Glycerophospholipids and free fatty acids in the canine cancer cell line CML6M

This sample comes from CML6M, a canine tumour cell line grown without treatment in serum-supplemented medium. Cells were collected, washed and subjected to untargeted lipidomics by reversed-phase LC-MS in negative ion mode, to characterise lipid composition in a panel studied for ferroptosis sensitivity.

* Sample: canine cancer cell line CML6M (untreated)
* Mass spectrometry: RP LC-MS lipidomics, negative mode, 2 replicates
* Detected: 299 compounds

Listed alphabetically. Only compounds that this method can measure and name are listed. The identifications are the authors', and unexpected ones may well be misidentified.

Arachidonic acid; CL 16:0_16:1_18:1_18:1; CL 16:0_18:0_18:1_18:1; CL 16:0_18:1_18:1_18:1; CL 16:1_16:1_18:1_18:1; CL 16:1_16:1_18:1_18:2; CL 16:1_16:1_18:1_22:4 (tentative); CL 16:1_18:1_18:1_18:1; CL 16:1_18:1_18:1_18:2; CL 16:1_18:1_18:2_18:2; CL 16:1_18:1_18:2_20:4; CL 18:1_18:1_18:1_18:1; CL 18:1_18:1_18:1_18:2; CL 18:1_18:1_18:2_18:2; CL 18:1_18:1_18:2_20:4 (tentative); CL 18:1_18:2_18:2_18:2; CL 18:1_18:2_18:2_20:4; DHA; Eicosatrienoic acid; Eicosenoic acid; EPA; FA 18:1; FA 18:2; FA 22:4; LPC 16:0; LPC 16:1.
LPC 18:0; LPC 18:1; LPE 16:0; LPE 18:0; LPE 18:1; LPE 20:2; LPE 20:4; LPE 22:4; LPE 22:5; LPE O-18:1; LPE P-16:0; LPE P-20:0; LPG 18:1; LPG 22:6; LPI 18:0; LPI 18:1; LPI 20:3; LPI 20:4; LPS 18:1; Palmitic acid; PC 14:0_14:0; PC 14:0_16:0; PC 14:0_16:1; PC 14:1_20:4; PC 15:0_16:0; PC 15:0_16:1.
PC 15:1_16:1; PC 15:1_18:2; PC 16:0_16:0; PC 16:0_16:1; PC 16:0_17:1; PC 16:0_18:0; PC 16:0_18:1; PC 16:0_18:3; PC 16:0_20:0; PC 16:0_20:3; PC 16:0_20:4; PC 16:0_20:5; PC 16:0_22:1; PC 16:0_22:6; PC 16:0_24:1; PC 16:1_16:1; PC 16:1_17:1; PC 16:1_18:1; PC 16:1_18:2; PC 16:1_18:3; PC 16:1_20:4; PC 16:1_20:5; PC 16:1_22:6; PC 17:0_18:0; PC 17:1_18:1; PC 17:1_20:2.
PC 17:1_20:4; PC 18:0_18:1; PC 18:0_18:3; PC 18:0_18:4; PC 18:0_20:4; PC 18:0_20:5; PC 18:0_22:3; PC 18:0_22:4; PC 18:0_22:5; PC 18:0_22:6; PC 18:0_24:4; PC 18:1_18:1; PC 18:1_18:2; PC 18:1_19:0; PC 18:1_19:1; PC 18:1_20:1; PC 18:1_20:2; PC 18:1_20:4; PC 18:1_20:5; PC 18:1_22:1; PC 18:1_22:2; PC 18:1_22:4; PC 18:1_22:5; PC 18:1_22:6; PC 18:1_24:0; PC 18:1_24:1.
PC 18:1_24:2; PC 19:0_20:2; PC 20:1_20:3; PC 20:3_20:4; PC 20:4_20:4; PC 20:4_22:5; PC 20:4_22:6; PC O-16:0/14:0; PC O-16:0/16:0; PC O-16:0/16:1; PC O-16:0/20:4; PC O-16:0/22:1; PC O-16:1/18:1; PC O-18:0/16:0; PC O-18:0/18:1; PC O-18:0/20:4; PC O-18:0/22:1; PC O-18:0/22:4; PC O-18:1/16:0; PC O-18:1/16:1; PC O-18:1/20:4; PC O-20:0/16:0; PC O-22:0/16:0; PC P-16:0/16:0; PC P-16:0/20:4; PC P-16:1/18:1.
PC P-16:1/20:4; PC P-16:1/22:4; PC P-18:1/20:4; PE 14:0_16:0; PE 14:0_20:4; PE 16:0/16:0; PE 16:0_16:1; PE 16:0_17:1; PE 16:0_18:0; PE 16:0_18:1; PE 16:0_18:3; PE 16:0_20:3; PE 16:0_20:4; PE 16:0_20:5; PE 16:0_22:6; PE 16:1_18:1; PE 16:1_18:2; PE 16:1_20:3; PE 16:1_20:4; PE 16:1_22:6; PE 17:0_20:3; PE 17:0_20:4; PE 17:1_18:1; PE 18:0_18:1; PE 18:0_18:2; PE 18:0_20:1.
PE 18:0_20:2; PE 18:0_20:4; PE 18:0_20:5; PE 18:0_22:4; PE 18:0_22:5; PE 18:0_22:6; PE 18:0_24:4; PE 18:0_24:5 (tentative); PE 18:1/18:1; PE 18:1_18:2; PE 18:1_19:0; PE 18:1_20:1; PE 18:1_20:4; PE 18:1_20:5; PE 18:1_22:0; PE 18:1_22:1; PE 18:1_22:6; PE 18:1_24:0; PE 18:1_24:1; PE 18:2_24:1; PE 19:0_20:2; PE 20:0_20:4; PE 20:2_22:2; PE 20:4_22:0; PE 20:4_24:1; PE O-16:0/18:1.
PE O-16:0/20:2; PE O-16:1/16:0; PE O-16:1/16:1; PE O-16:1/18:1; PE O-18:0/16:0; PE O-18:0/20:2; PE O-18:0/20:3; PE O-18:0/22:2; PE O-18:1/16:0; PE O-18:1/18:1; PE O-18:1/20:0; PE O-18:1/20:1; PE O-18:1/20:2; PE O-18:1/22:1; PE O-18:1/22:2; PE O-18:1/22:4; PE O-20:1/16:0; PE O-20:1/22:4; PE O-22:1/20:4; PE P-16:0/20:4; PE P-16:0/20:5; PE P-16:0/22:4; PE P-16:1/20:4; PE P-18:0/17:1; PE P-18:0/19:1; PE P-18:0/20:4.
PE P-18:0/20:5; PE P-18:0/22:5; PE P-18:1/16:1; PE P-18:1/18:1; PE P-18:1/18:2; PE P-18:1/20:2; PE P-18:1/20:4; PE P-18:1/20:5; PE P-18:1/22:2; PE P-18:1/22:4; PE P-18:1/22:5; PE P-18:1/22:6; PE P-20:0/20:4; PE P-20:0/22:6; PE P-20:1/22:1; PE P-20:1/22:2; PE P-20:1/22:5; PG 14:0_18:1; PG 15:0_18:1; PG 16:0/16:0; PG 16:0_18:1; PG 16:0_20:4; PG 16:0_22:6; PG 16:1_22:6; PG 17:0_18:1; PG 18:1/18:1.
PG 18:1_18:2; PG 18:1_22:5; PG 18:2_22:6; PG 20:3_22:6; PG 20:4_22:6; PG 22:6_22:6; PI 14:1_18:0; PI 16:0_18:1; PI 16:0_20:4; PI 16:0_22:6; PI 16:0_24:4; PI 16:1_18:1; PI 16:1_20:4; PI 17:0_20:4; PI 17:1_20:4; PI 18:0_18:1; PI 18:0_18:2; PI 18:0_20:4; PI 18:0_22:3; PI 18:0_22:4; PI 18:0_22:6; PI 18:1_18:1; PI 18:1_20:2; PI 18:1_20:3; PI 18:1_20:4; PI 18:1_20:5.
PI 18:1_22:5; PI 18:1_22:6; PI O-18:1_20:4; PS 16:0_16:0; PS 16:0_18:0; PS 16:0_20:3; PS 16:0_20:4; PS 16:1_18:1; PS 16:1_19:1; PS 17:1_18:0; PS 18:0_18:1; PS 18:0_20:1; PS 18:0_20:2; PS 18:0_20:3; PS 18:0_22:4; PS 18:0_24:6; PS 18:1_18:1; PS 18:1_18:2; PS 18:1_19:1; PS 18:1_20:4; PS 18:1_22:0; PS 18:1_22:1; PS 18:1_24:1; PS 18:2_20:3; PS 19:1_20:4 (tentative); PS 20:1_20:2.
PS 20:3_20:3; PS 20:3_20:4; PS 20:3_22:5; PS 20:3_22:6; PS 20:4_24:1; PS O-16:1_20:4; PS O-18:1_16:1; PS O-18:1_18:1; PS O-18:1_20:4; PS P-18:1_16:1; PS P-18:1_18:1; PS P-18:1_20:4; Stearic acid.

Polyunsaturated phosphatidylglycerols such as PG 22:6_22:6 and PG 20:4_22:6 are listed alongside cardiolipins, which are synthesised from PG in mitochondria. Free arachidonic acid, EPA and DHA were also detected.